Title: 5-Methylcytosine

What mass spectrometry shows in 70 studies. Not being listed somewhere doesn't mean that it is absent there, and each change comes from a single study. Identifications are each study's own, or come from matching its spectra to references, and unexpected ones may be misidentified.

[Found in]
• feces (Homo sapiens); 5 studies
• feces (Mus musculus); 5 studies
• urine (Homo sapiens); 4 studies
• cecal contents (Mus musculus); 4 studies
• blood serum (Mus musculus); 4 studies
• feces (microbial community with Homo sapiens); 3 studies
• blood serum (Homo sapiens); 2 studies
• liver (Homo sapiens); 2 studies
• blood plasma (Homo sapiens); 2 studies
• blood plasma (Mus musculus); 2 studies
• cecum (Mus musculus); 2 studies
• cerebral cortex (Mus musculus); 2 studies
• L1 larva (Caenorhabditis elegans); 1 study
• blood serum (Canis lupus familiaris); 1 study
• MDCK cells (Canis lupus familiaris); 1 study
• milk (Capra hircus); 1 study
• protonema (Ceratodon purpureus); 1 study
• larva (Danio rerio); 1 study
• head (Drosophila melanogaster); 1 study
• cultured cells (Eggerthella lenta); 1 study
• cultured cells (Escherichia coli); 1 study
• cultured cells (Fusobacterium nucleatum); 1 study
• latex (Hevea brasiliensis); 1 study
• jejunum lumen (Homo sapiens); 1 study
• HOG cells (Homo sapiens); 1 study
• multiple myeloma cells (Homo sapiens); 1 study
• glioblastoma cells (Homo sapiens); 1 study
• vitreous humor (Homo sapiens); 1 study
• cerebellum (Homo sapiens); 1 study
• iPSC-derived neural progenitor cells (Homo sapiens); 1 study
• glioma stem cells (Homo sapiens); 1 study
• feces (Mus musculus with Bacteroides acidifaciens); 1 study
• feces (Mus musculus with Clostridia); 1 study
• feces (Mus musculus with Escherichia coli); 1 study
• liver (Mus musculus); 1 study
• cecal contents (Mus musculus with Citrobacter portucalensis); 1 study
• feces (Mus musculus with Anaerostipes sp.); 1 study
• feces (Mus musculus with Citrobacter portucalensis); 1 study
• cecal contents (Mus musculus with Bacteroides thetaiotaomicron); 1 study
• cecal contents (Mus musculus with Clostridium sporogenes); 1 study
• feces (Mus musculus with Clostridium sporogenes); 1 study
• urine (Mus musculus); 1 study
• urine (Mus musculus with Bacteroides thetaiotaomicron with Collinsella aerofaciens with Eubacterium rectale with Parabacteroides distasonis with Edwardsiella tarda); 1 study
• urine (Mus musculus with Bacteroides thetaiotaomicron with Collinsella aerofaciens with Eubacterium rectale with Parabacteroides distasonis with Edwardsiella tarda with Clostridium sporogenes); 1 study
• urine (Mus musculus with Bacteroides thetaiotaomicron); 1 study
• urine (Mus musculus with Clostridium sporogenes); 1 study
• urine (Mus musculus with Citrobacter portucalensis); 1 study
• cecum (Mus musculus with Escherichia coli); 1 study
• hypothalamus neurons (Mus musculus); 1 study
• kidney (Mus musculus); 1 study
• tumor-associated myeloid cells (Mus musculus); 1 study
• cecal contents (Mus musculus with Eggerthella lenta); 1 study
• large intestine contents (Mus musculus); 1 study
• large intestine contents (Mus musculus with Eggerthella lenta); 1 study
• small intestine contents (Mus musculus); 1 study
• small intestine contents (Mus musculus with Eggerthella lenta); 1 study
• bone marrow-derived macrophages (Mus musculus); 1 study
• extraocular muscle (Mus musculus); 1 study
• stomach contents (Mus musculus); 1 study
• proximal small intestine contents (Mus musculus); 1 study
• mid small intestine contents (Mus musculus); 1 study
• distal small intestine contents (Mus musculus); 1 study
• colon contents (Mus musculus); 1 study
• spleen (Mus musculus); 1 study
• amygdala (Mus musculus); 1 study
• extensor digitorum longus muscle (Mus musculus); 1 study
• soleus muscle (Mus musculus); 1 study
• rumen fluid (Ovis aries); 1 study
• blood serum (Rattus norvegicus); 1 study
• blood plasma (Rattus norvegicus); 1 study
• hippocampus (Rattus norvegicus); 1 study
• cortex (Rattus norvegicus); 1 study
• hypothalamus (Rattus norvegicus); 1 study
• gastrocnemius muscle (Rattus norvegicus); 1 study
• skeletal muscle (vastus lateralis) (Rattus norvegicus); 1 study
• heart (Rattus norvegicus); 1 study
• kidney (Rattus norvegicus); 1 study
• adrenal gland (Rattus norvegicus); 1 study
• colon (Rattus norvegicus); 1 study
• spleen (Rattus norvegicus); 1 study
• ovary (Rattus norvegicus); 1 study
• lung (Rattus norvegicus); 1 study
• small intestine (Rattus norvegicus); 1 study
• liver (Rattus norvegicus); 1 study
• brown adipose tissue (Rattus norvegicus); 1 study
• white adipose tissue (Rattus norvegicus); 1 study
• vena cava (Rattus norvegicus); 1 study
• cerebrospinal fluid (Rattus norvegicus); 1 study
• cerebral cortex (Rattus norvegicus); 1 study
• flag leaf (Triticum aestivum); 1 study
• cultured cells (Veillonella parvula); 1 study
• leaf (Zea mays); 1 study
• small intestine contents (microbial community with Mus musculus); 1 study
• cecal contents (microbial community with Mus musculus); 1 study
• small intestine lumen (microbial community with Homo sapiens); 1 study
• stool (microbial community with Homo sapiens); 1 study
• lake water (microbial community); 1 study

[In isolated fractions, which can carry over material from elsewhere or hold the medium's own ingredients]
• cultured cells, ethyl acetate extract of culture broth (Escherichia coli); 1 study
• neural progenitor cells, culture medium (Homo sapiens); 1 study
• cultured cells, culture medium (Veillonella parvula); 1 study

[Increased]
• plasma from adult humans; septic shock vs ambulatory controls: 1.8x (n=19)
• cecal contents of C57BL/6 mice; DSS colitis (1.5% DSS for 5 days) vs control: quantified only in DSS colitis (n=5)
• feces of germ-free C57BL/6 mice; Clostridia consortium colonization vs germ-free: 2x (n=4)
• feces of infants and young children; age 2 months vs birth: 4.7x (n=40)
• feces of infants and young children; age 6 months vs birth: 6.2x (n=40)
• feces of infants and young children; age 24 months vs birth: 8.1x (n=40)
• feces of female C57BL/6J mice bearing subcutaneous tumors; high-cellulose purified diet with 8% inulin vs low-fiber purified diet, both with anti-PD-1: 3.4x (n=6)
• feces of adult male C57BL/6 mice; Altered Schaedler flora colonization vs germ-free: 3.9x (n=6)
• heart of young adult male F344 rats; 8 weeks of endurance training vs sedentary control: 1.5x (n=5)

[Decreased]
• serum of pet dogs; diabetic vs healthy, both fasted: 1.7x (n=9)
• cecal contents of adult male Swiss Webster mice; five-member bacterial community vs germ-free: 14x (n=9)
• cecal contents of adult male Swiss Webster mice; six-member bacterial community vs germ-free: 7.6x (n=9)
• cecal contents of adult male Swiss Webster mice; Bacteroides thetaiotaomicron mono-colonization vs germ-free: 6.2x (n=4)
• cecal contents of adult male Swiss Webster mice; Clostridium sporogenes mono-colonization vs germ-free: 3.5x (n=4)
• cecal contents of adult male Swiss Webster mice; Citrobacter portucalensis mono-colonization vs germ-free: 5.4x (n=8)
• luminal contents of the colon of C57BL/6 mice; amoxicillin vs vehicle: 1.7x (n=5)
• luminal contents of the distal small intestine of C57BL/6 mice; amoxicillin vs vehicle: 2.5x (n=6)
• stool of healthy adult volunteers; exclusive enteral nutrition diet vs omnivore diet: 3.6x (n=10)
• feces of adult male Swiss Webster mice; six-member bacterial community vs germ-free: 7.1x (n=3)
• feces of adult male Swiss Webster mice; Bacteroides thetaiotaomicron mono-colonization vs germ-free: 15x (n=4)
• feces of adult male Swiss Webster mice; Clostridium sporogenes mono-colonization vs germ-free: 5.3x (n=4)
• feces of adult male Swiss Webster mice; Citrobacter portucalensis mono-colonization vs germ-free: 9.8x (n=8)
• feces of adult male C57BL/6 mice; specific pathogen free microbiota vs germ-free: 2.2x (n=6)
• canine MDCK kidney cells; Exoc5 knockdown vs control: 1.6x (n=6)
• luminal contents of the mid small intestine of C57BL/6 mice; amoxicillin vs vehicle: 3x (n=6)